**BT_0654 (Two-component sensor histidine kinase) in Bacteroides thetaiotaomicron**

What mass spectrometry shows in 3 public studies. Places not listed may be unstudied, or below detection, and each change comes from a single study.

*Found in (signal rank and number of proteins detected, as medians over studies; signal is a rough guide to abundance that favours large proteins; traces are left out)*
cultured cells (Bacteroides thetaiotaomicron with Agathobacter rectalis): no. 480 of 2000 (1 study)
cultured cells: no. 800 of 2000 (1 study)

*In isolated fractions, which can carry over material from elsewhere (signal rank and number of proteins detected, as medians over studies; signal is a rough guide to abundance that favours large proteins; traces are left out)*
cultured cells, membranes: no. 630 of 3200 (1 study)

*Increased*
Bacteroides thetaiotaomicron grown anaerobically in mGAM medium; co-culture with Agathobacter rectalis vs mono-culture: 1.9× (n=4)
whole cells of Bacteroides thetaiotaomicron VPI-5482; BT1221 (G6PDH) deletion vs wild type: 4.6× (n=6)
whole cells of Bacteroides thetaiotaomicron VPI-5482; rokA (glucokinase) deletion vs wild type: 2.7× (n=5)
whole cells of Bacteroides thetaiotaomicron VPI-5482; rokA deletion in ppGpp0 background vs ppGpp0 alone: 1.6× (n=6)